## Tc00.1047053506327.30, SCD domain-containing protein in Trypanosoma cruzi

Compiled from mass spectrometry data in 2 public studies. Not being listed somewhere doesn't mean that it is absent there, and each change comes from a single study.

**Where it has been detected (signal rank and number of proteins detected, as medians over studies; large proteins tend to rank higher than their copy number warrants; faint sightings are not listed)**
- cultured cells  #550 of 3200 (1 study)
- cultured cells (Trypanosoma cruzi with Rattus norvegicus)  #560 of 3100 (1 study)
- amastigotes  #1400 of 4700 (1 study)
- epimastigotes  #2100 of 7500 (1 study)
- trypomastigotes  #1900 of 3400 (1 study)

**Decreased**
- metacyclic trypomastigotes vs epimastigotes, in Trypanosoma cruzi Sylvio X10 metacyclic trypomastigotes purified from culture vs Trypanosoma cruzi Sylvio X10 epimastigotes from axenic culture: 3.9-fold (n=4)
- cell-derived trypomastigotes vs epimastigotes, in Trypanosoma cruzi Sylvio X10 cell culture-derived trypomastigotes from infected H9-C2 cardiomyocyte cultures vs Trypanosoma cruzi Sylvio X10 epimastigotes from axenic culture: 2.5-fold (n=4)